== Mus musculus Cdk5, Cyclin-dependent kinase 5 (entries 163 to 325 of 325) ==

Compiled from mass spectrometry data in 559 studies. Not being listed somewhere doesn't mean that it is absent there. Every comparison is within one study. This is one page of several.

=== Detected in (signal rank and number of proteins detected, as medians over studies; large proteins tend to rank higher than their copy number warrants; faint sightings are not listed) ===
  heart left ventricle; rank 2500 of 5000 (3 studies, 1900 to 3300)
  gonadal adipose tissue; rank 2800 of 6400 (1 study)
  microglia; rank 2800 of 6100 (8 studies, middle half 2400 to 3000)
  spermatogonia; rank 2700 of 5900 (2 studies, 2400 to 3100)
  mast cells; rank 2900 of 6600 (1 study)
  naive CD4+ T cells; rank 2400 of 4500 (1 study)
  alveolar macrophages; rank 2300 of 4000 (1 study)
  glomeruli; rank 3600 of 9700 (1 study)
  immortalized bone marrow-derived macrophages; rank 2600 of 5100 (3 studies, 2500 to 3100)
  RAW264.7 cells (Mus musculus with Streptococcus suis); rank 1900 of 2800 (1 study)
  B cells; rank 3000 of 6800 (2 studies, 2900 to 3100)
  natural killer cells; rank 2500 of 4600 (2 studies, 2200 to 2700)
  RAW264.7 cells; rank 2700 of 5300 (3 studies, 2300 to 3300)
  cecum; rank 2400 of 4200 (1 study)
  ovary; rank 3100 of 6900 (2 studies, 3000 to 3200)
  spleen; rank 3400 of 8100 (7 studies, 1800 to 4700)
  leukemia stem cells; rank 2900 of 6100 (2 studies, 2200 to 3600)
  liver; rank 2800 of 5700 (48 studies, middle half 2400 to 3300)
  preMegE bone marrow progenitors; rank 2400 of 4200 (1 study)
  gastrocnemius muscle; rank 2500 of 4300 (2 studies, 2100 to 2800)
  splenic red pulp macrophages; rank 3000 of 6400 (1 study)
  lung neutrophils; rank 2400 of 4000 (2 studies, 2200 to 2500)
  hepatoma cells; rank 3500 of 8600 (1 study)
  spleen T cells; rank 2200 of 3300 (1 study)
  lens; rank 2100 of 3100 (2 studies, 2000 to 2200)
  activated CD4+ T cells; rank 2700 of 4800 (1 study)
  mesangial cells; rank 2300 of 3500 (1 study)
  CD4+ T cells; rank 3200 of 7100 (7 studies, 2400 to 4800)
  intestinal crypts; rank 2500 of 4100 (1 study)
  CD8+ T cells; rank 3200 of 6900 (9 studies, middle half 2900 to 3800)
  neural progenitor cells; rank 2600 of 4600 (2 studies, 1500 to 3800)
  glomerular endothelial cells; rank 2500 of 4000 (1 study)
  bone marrow; rank 3400 of 7600 (2 studies)
  small intestine; rank 3100 of 6000 (2 studies, 2300 to 3800)
  Hepa 1-6 cells; rank 3100 of 6100 (2 studies, 2900 to 3300)
  lung; rank 3100 of 6000 (16 studies, middle half 2200 to 3400)
  jejunum; rank 3500 of 7600 (2 studies, 3300 to 3700)
  MIN6 cells; rank 3000 of 5600 (2 studies, 1900 to 4100)
  lung tumor; rank 2800 of 5000 (2 studies, 2000 to 3700)
  anterior presomitic mesoderm; rank 3500 of 7500 (1 study)
  spleen B cells; rank 3100 of 5900 (2 studies, 2900 to 3400)
  subcutaneous white adipose tissue; rank 3200 of 6100 (3 studies, 3200 to 3700)
  large intestine; rank 3500 of 7300 (1 study)
  somites; rank 3600 of 7500 (1 study)
  lymph node T cells; rank 3400 of 7000 (1 study)
  paw skin; rank 3400 of 6900 (2 studies, 2900 to 3900)
  embryonic stem cells; rank 3100 of 5500 (16 studies, middle half 2700 to 3300)
  T-cell blasts; rank 2700 of 4100 (1 study)
  Paneth cells (Mus musculus with Salmonella enterica); rank 2800 of 4600 (1 study)
  cytotoxic T cells; rank 3400 of 6600 (5 studies, 3100 to 3800)
  Hoxb8-derived neutrophils; rank 2600 of 3900 (1 study)
  thymus; rank 3700 of 7900 (2 studies, 3500 to 3900)
  gonadal white adipocytes; rank 3700 of 7600 (1 study)
  pancreatic cancer cells; rank 3600 of 7100 (1 study)
  bone marrow neutrophils; rank 2700 of 4100 (2 studies)
  hepatocytes; rank 3700 of 7600 (3 studies, 1200 to 4100)
  MutuDC cells; rank 3500 of 6400 (1 study)
  MEF cells; rank 3100 of 5100 (1 study)
  posterior presomitic mesoderm; rank 3700 of 7400 (1 study)
  bone marrow inflammatory monocytes; rank 3600 of 6700 (1 study)
  liver-recruited macrophages; rank 3000 of 4600 (1 study)
  mIMCD-3 cells; rank 3000 of 4700 (1 study)
  kidney tubules; rank 3600 of 6600 (1 study)
  cardiac outflow tract; rank 3500 of 6200 (1 study)
  Neuro-2a cells; rank 3800 of 7200 (2 studies, 2400 to 5200)
  skin fibroblasts; rank 3300 of 5400 (1 study)
  Paneth cells; rank 3000 of 4600 (1 study)
  round spermatids; rank 3500 of 6100 (2 studies, 2900 to 4100)
  retinal progenitor cells; rank 3100 of 4700 (1 study)
  J774A.1 cells; rank 3500 of 5900 (1 study)
  T cells; rank 3900 of 7400 (1 study)
  γδT17 cells; rank 3600 of 6100 (1 study)
  immortalized macrophages; rank 3300 of 4900 (1 study)
  gastruloids; rank 3300 of 5000 (1 study)
  head; rank 3600 of 5800 (1 study)
  hematopoietic progenitor cells; rank 3900 of 6600 (1 study)
  AML cells; rank 3700 of 5600 (1 study)
  blood progenitor cells; rank 4500 of 8300 (1 study)
  CGR8 cells; rank 4100 of 6000 (1 study)
  femur; rank 4300 of 6200 (1 study)

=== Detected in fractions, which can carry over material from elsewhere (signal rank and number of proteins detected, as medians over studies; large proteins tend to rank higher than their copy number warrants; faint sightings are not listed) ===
  brain, myelin; rank 220 of 1000 (1 study)
  hippocampus, cytosol; rank 630 of 7800 (1 study)
  cortical neuron neurites, neurites; rank 530 of 4500 (1 study)
  brain, extracellular vesicles; rank 230 of 870 (1 study)
  cerebral cortex, cytosol; rank 720 of 8200 (1 study)
  cortical neuron soma, soma; rank 710 of 5800 (1 study)
  bone marrow-derived macrophages, phagosomes; rank 470 of 2100 (1 study)
  striatum, synaptosomes; rank 1000 of 7800 (1 study)
  cerebral cortex, synaptoneurosomes; rank 1100 of 8600 (1 study)
  striatum, synaptic membranes; rank 640 of 3000 (1 study)
  inferior colliculus, synaptosome-enriched P2 fraction; rank 890 of 4700 (1 study)
  cerebral cortex, synaptosomes; rank 1100 of 6400 (2 studies, 1000 to 1200)
  spinal cord, insoluble fraction; rank 930 of 3800 (1 study)
  hippocampus, synaptosomes; rank 1100 of 4900 (4 studies, 820 to 1300)
  brain and spinal cord, myelin; rank 1100 of 4400 (1 study)
  brain, membranes; rank 1100 of 3900 (2 studies, 930 to 1300)
  brain, synaptoneurosomes; rank 1200 of 4300 (1 study)
  brain microvessels, microvascular fragments; rank 2200 of 9100 (1 study)
  bone marrow, cytoplasm; rank 2200 of 8000 (1 study)

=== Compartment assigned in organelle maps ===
  cytoplasm; liver

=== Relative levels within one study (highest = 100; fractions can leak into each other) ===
  brain 100, liver 40, kidney 32
  4-cell embryo 100, late 2-cell embryo 93, late 1-cell embryo 91, morula 85, down to blastocyst 27
  brain 100, kidney 32, liver 32
  brain 100, small intestine 18, gonadal adipose tissue 15, stomach 15, down to liver 10
  dorsal spinal cord 100, sciatic nerve 87, dorsal root ganglion 43, paw skin 16
  fractions of neural stem cells: cytosol 100, whole 56, nucleus 23
  fractions of 4T1 cells: large extracellular vesicles 100, small extracellular vesicles 98, blebbisomes 50, 2800 g pellet 37, down to motile vesicles 17

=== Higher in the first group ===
  primary B cells from mouse lymph nodes | MYCi361 vs untreated, both activated | 1.6x (n=3)
  splenic CD23+ B cells from mice, purified and stimulated in vitro | TLR9 ligand added vs none, in Rock1 knockout B cells stimulated with anti-IgM and anti-CD40 | 1.3x (n=4)
  mouse EPP2 pancreatic cancer cells with doxycycline-induced Cas9 | 50 nM rapamycin (40 h) vs DMSO in Ctu1 knockout cells | 1.8x (n=5)
  mouse EPP2 pancreatic cancer cells with doxycycline-induced Cas9 | 50 nM rapamycin (40 h) vs DMSO in Elp3 knockout cells | 1.6x (n=5)
  neutrophils differentiated from mouse Hoxb8 cells for 4 days vs mouse Hoxb8 cell-derived progenitors, before differentiation | day 4 neutrophils vs day 0 progenitors, control cells | 3.2x (n=3)
  mini-gut organoids grown from mouse Lgr5+ intestinal stem cells in Matrigel | differentiated enterocyte-like state (Wnt inhibition with IWP-2) vs crypt-like state (Wnt stimulation with CHIR99021) | 1.5x (n=3)
  mini-gut organoids grown in Matrigel from mouse Lgr5+ intestinal stem cells | differentiated (Wnt inhibition, IWP-2) vs crypt-like (Wnt stimulation, CHIR99021) | 1.6x (n=3)
  mouse kidney medullary (KM) cells | ethanol vs untreated, in wild-type cells | 2.6x (n=3)
  cytoplasmic fraction of livers from 3-month-old C57BL/6 mice | hepatocyte-specific Atg7 knockout vs control | 1.8x
  cytoplasmic fraction of livers from 3-month-old C57BL/6 mice | hepatocyte Atg7 knockout with p62 S351A vs control | 1.5x
  mouse macrophages in culture | Neisseria OMVs (50 µg/mL, 24 h) vs PBS | 1.6x (n=3)
  neocortex lysate of CD-1 mice | E15.5 vs E14 | 1.8x (n=3)
  oocytes isolated from mouse ovaries | postnatal day 5 vs day 2 | 1.5x (n=6)
  oocytes isolated from mouse ovaries | postnatal day 10 vs day 5 | 1.5x (n=6)
  oocytes isolated from mouse ovaries | postnatal day 15 vs day 10 | 1.8x (n=6)
  spleen of C57BL/6J mice | 4 weeks vs 1 week of age | 1.6x (n=10)
  tears of adult female mice | corneal abrasion (18 h) vs basal, in Pax6+/+ mice | 1.5x (n=5)

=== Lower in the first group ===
  primary B cells from mouse lymph nodes, activated in culture | LPS + IL-4 stimulation vs naive | 2.6x (n=3)
  primary B cells from mouse lymph nodes | activated vs naive | 1.8x (n=3)
  CD19+ B cells sorted from lymph nodes of adult C57BL/6 mice | LPS and IL-4 (24 h) vs naive | 1.6x (n=3)
  B cells purified from lymph nodes of adult C57BL/6 mice | anti-CD40 + IL-4 (40 h) vs naive | 1.5x (n=3)
  B cells purified from lymph nodes of adult C57BL/6 mice | anti-IgM (40 h) vs naive | 1.8x (n=3)
  B cells purified from lymph nodes of adult C57BL/6 mice | anti-IgM + anti-CD40 (40 h) vs naive | 2.3x (n=3)
  B cells purified from lymph nodes of adult C57BL/6 mice | anti-IgM + anti-CD40 + IL-4 (40 h) vs naive | 2.2x (n=3)
  B cells purified from lymph nodes of adult C57BL/6 mice | anti-IgM + IL-4 (40 h) vs naive | 1.7x (n=3)
  blastocysts from C57BL/6J female x PWK/PhJ male mice, cultured in vitro from 8-cell embryos vs full-grown oocytes of C57BL/6J female mice | blastocyst vs full-grown oocyte | 6.6x (n=2)
  interscapular brown adipose tissue of mice | high-fat diet vs normal chow diet | 1.4x (n=4)
  primary CD4+ T cells from mice transduced with an empty vector | CD3/CD28 activation for 48 h vs non-stimulated, empty vector | 1.6x (n=4)
  CD8+ T cells from wild-type mice | CD3/CD28 stimulation for 48 h vs not stimulated, Foxk1 knockout | 1.9x (n=4)
  EpCAM+ colonic epithelial cells sorted from distal colon of C57BL/6 mice | wild-type C. rodentium-attached cells (6 dpi) vs uninfected | 2.4x (n=3)
  EpCAM+ colonic epithelial cells sorted from distal colon of C57BL/6 mice | CRM12 C. rodentium-attached cells (6 dpi) vs uninfected | 2.5x (n=3)
  EpCAM+ colonic epithelial cells sorted from distal colon of C57BL/6 mice | C. rodentium-attached vs non-attached cells, CRM12 infection at 6 dpi | 1.3x (n=3)
  mouse embryonic stem cell-derived gastruloids | 48 h vs 0 h | 1.7x (n=3)
  RNA-crosslinked protein interface fraction (OOPS) of mouse iKras pancreatic ductal adenocarcinoma cells | Kras G12D induction (doxycycline 24 h) vs uninduced | 1.7x (n=6)
  intestinal epithelial cells isolated from the colon of mice | wild-type Citrobacter rodentium infection vs uninfected | 1.5x (n=2)
  mouse embryonic fibroblast (MEF) cells | osmotic stress (sucrose 450 mosm/L, 24 h) vs control medium, both mock transfected | 1.8x (n=5)
  mouse embryonic fibroblast (MEF) cells | osmotic stress (sucrose 450 mosm/L, 24 h) vs control medium, both Bpgm knockdown | 2.5x (n=5)
  oocyte-like cells (mini-oocytes) induced in culture from mouse embryonic stem cells vs fully grown oocytes collected from ovaries of mice | 4F mini-oocytes (day 21) vs in vivo fully grown oocytes | 2.8x (n=3)
  oocyte-like cells (mini-oocytes) induced in culture from mouse embryonic stem cells vs fully grown oocytes collected from ovaries of mice | 8F mini-oocytes (day 21) vs in vivo fully grown oocytes | 2.4x (n=3)

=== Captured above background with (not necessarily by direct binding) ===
  streptavidin pull-downs of biotin-tetrazine clicked proteins from mouse DC2.4 dendritic cells | 10 µM sterculic acid vs vehicle, no LPS | 2.1x (n=3)
  antibody-guided proximity-labeling pull-downs from mouse RAW264.7 macrophage cells | SSBP1 antibody vs PABPC1 antibody | 3.8x (n=3)

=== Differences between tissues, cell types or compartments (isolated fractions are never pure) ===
  extracellular vesicles from mouse 4T1 breast cancer cells | MoVes vs small EVs | 5.2x lower (n=3)
  extracellular vesicles from mouse 4T1 breast cancer cells | MoVes vs large EVs | 6.9x lower (n=3)
  Mus musculus | brain capillary fraction vs whole brain lysate | 6.5x lower (n=4)
  Mus musculus | isolated brain endothelial cells vs full brain tissue | 4x lower (n=4)
  Mus musculus | dorsal spinal cord vs dorsal root ganglia | 2.4x higher (n=6)
  Mus musculus | kidney vs brain | 3.1x lower (n=2)
  Mus musculus | kidney vs brain | 3.2x lower (n=2)
  Mus musculus | liver vs brain | 2.5x lower (n=2)
  Mus musculus | liver vs brain | 3.2x lower (n=2)
  mouse neural stem cells | nucleus vs whole cell input | 2.4x lower (n=4)
  mouse neural stem cells | nucleus vs cytosol | 4.3x lower (n=4)
  Mus musculus | preCFU-E vs preMegE, both wild type | 1.8x lower (n=3)
  Mus musculus T-cell blasts | TIS vs parental cell lysate | 2.7x higher (n=3)
  soleus muscle of mice, dissected into parts | tendon vs central muscle | 4.2x lower (n=4)
  soleus muscle of mice, dissected into parts | tendon vs muscle-tendon junction | 3.9x lower (n=4)